## Danio rerio pofut2 – GDP-fucose protein O-fucosyltransferase 2

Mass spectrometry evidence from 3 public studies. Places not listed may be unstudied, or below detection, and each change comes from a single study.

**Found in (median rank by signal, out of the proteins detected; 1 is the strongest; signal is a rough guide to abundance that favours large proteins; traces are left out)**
sperm  rank 1100 of 4700 (1 study)
PAC2 cells  rank 2200 of 6400 (1 study)
larval trunk  rank 4100 of 6800 (1 study)

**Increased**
day 28 (late stationary phase) vs day 4 (early exponential phase) [zebrafish PAC2 embryonic cell line cultured cells]: 1.7× (n=3)
day 18 (early stationary phase) vs day 7 (mid-exponential phase) [zebrafish PAC2 embryonic cell line cultured cells]: 1.6× (n=3)